Title: A0A0K8R9U9 Peptidyl-prolyl cis-trans isomerase in Ixodes ricinus

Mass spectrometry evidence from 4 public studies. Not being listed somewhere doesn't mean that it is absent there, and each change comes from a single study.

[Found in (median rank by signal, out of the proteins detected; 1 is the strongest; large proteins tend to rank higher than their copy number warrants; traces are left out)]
* hemocytes [no. 140 of 220 (1 study)]
* midgut [no. 360 of 820 (3 studies, 260 to 400)]

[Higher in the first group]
* two days of feeding vs unfed — midgut of Ixodes ricinus nymphs — 2.8x (n=3)
* fully fed vs unfed — midgut of Ixodes ricinus nymphs — 1.8x (n=3)
* 1 day of feeding vs unfed — midgut of adult female Ixodes ricinus ticks — 1.6x (n=3)
* 3 days of feeding vs unfed — midgut of adult female Ixodes ricinus ticks — 2.2x (n=3)
* 5 days of feeding vs unfed — midgut of adult female Ixodes ricinus ticks — 1.7x (n=3)
* 4 days after detachment vs unfed — midgut of adult female Ixodes ricinus ticks — 1.6x (n=3)
* 11 days after detachment vs unfed — midgut of adult female Ixodes ricinus ticks — 2x (n=3)